**rad-50 (DNA repair protein rad-50), Caenorhabditis elegans**

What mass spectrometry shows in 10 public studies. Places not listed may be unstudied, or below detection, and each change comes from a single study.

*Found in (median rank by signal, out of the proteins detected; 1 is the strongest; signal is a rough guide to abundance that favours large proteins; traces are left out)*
* young adult  no. 1700 of 5200 (2 studies, 1400 to 1900)
* gonad  no. 1700 of 2700 (1 study)
* whole animal  no. 3000 of 5500 (2 studies, 3000 to 3100)
* whole body  no. 3800 of 5700 (2 studies, 3300 to 4200)

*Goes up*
* whole L1 larvae of Caenorhabditis elegans lin-52(n771) mutants; UV-B (60 mJ/cm2, 6 h) vs mock treatment: 1.5× (n=5)

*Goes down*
* whole adult Caenorhabditis elegans worms fed E. coli HT115; ncl-1 RNAi vs control RNAi at adult day 6: 1.5× (n=5)

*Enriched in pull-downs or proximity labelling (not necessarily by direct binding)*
* streptavidin pull-downs from Caenorhabditis elegans worms; UFD-3 TurboID pull-down vs no TurboID control: 13× (n=3)
* antiserum co-immunoprecipitations from lysate of mixed-stage Caenorhabditis elegans worms; Hsp16.2 pull-down vs pre-immune serum control, at 20 °C: quantified only in Hsp16.2 20 °C (n=3)

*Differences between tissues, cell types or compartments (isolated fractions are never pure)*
* Caenorhabditis elegans; gonad vs intestine, tissue pooled from five worms: quantified only in gonad, 5 worms (n=4)